**XP_003128059.3 – UMP-CMP kinase in Sus scrofa**

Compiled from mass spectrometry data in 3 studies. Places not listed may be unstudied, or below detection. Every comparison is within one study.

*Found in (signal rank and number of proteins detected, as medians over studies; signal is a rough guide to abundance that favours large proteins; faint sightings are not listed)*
* muscle satellite cells: no. 1100 of 2700 (1 study)
* skeletal muscle (thigh): no. 1000 of 1700 (1 study)
* skeletal muscle: no. 1200 of 2100 (1 study)
* heart: no. 1100 of 1700 (1 study)
* skeletal muscle (upper arm): no. 1100 of 1600 (1 study)